# Trehalose exposure and polar metabolites in totally drug-resistant Mycobacterium tuberculosis filter cultures

A Mycobacterium tuberculosis strain described as totally drug-resistant was grown on agar-supported filters to mid-log phase, then either given 20 mM trehalose or left untreated, and its polar metabolites were measured by LC-MS. Mycobacteria use the disaccharide trehalose for cell-wall glycolipids and as a carbon source. The study proposes that diverting trehalose into central carbon metabolism supports persister cells and the emergence of multidrug resistance.

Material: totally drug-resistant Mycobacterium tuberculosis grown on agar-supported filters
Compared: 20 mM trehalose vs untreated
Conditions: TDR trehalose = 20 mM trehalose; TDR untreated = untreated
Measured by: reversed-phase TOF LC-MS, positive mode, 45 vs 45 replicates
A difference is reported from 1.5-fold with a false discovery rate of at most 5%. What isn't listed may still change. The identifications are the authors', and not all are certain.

Of 29 compounds compared, 1 was higher and none lower in “TDR trehalose” than in “TDR untreated”.

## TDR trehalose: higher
metabolite	fold
2-Acetylaminoadipic acid	1.8×

One metabolite rose: 2-acetylaminoadipate, a lysine-related compound. A similar increase is seen when the drug-sensitive strain is given trehalose, but not in the other resistant strains. The 12 measurements per group fall into sets of three near-identical values, so they appear to be repeated measurements of about four cultures rather than 12 independent replicates.